## CIT Citron Rho-interacting kinase in Sus scrofa

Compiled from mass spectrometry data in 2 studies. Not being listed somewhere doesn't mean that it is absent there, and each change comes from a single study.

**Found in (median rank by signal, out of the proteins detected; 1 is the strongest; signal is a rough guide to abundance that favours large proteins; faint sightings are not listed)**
caudate nucleus [no. 1500 of 5100 (1 study)]
cerebral cortex [no. 1500 of 4600 (1 study)]
anterior pituitary cells [no. 1900 of 6400 (1 study)]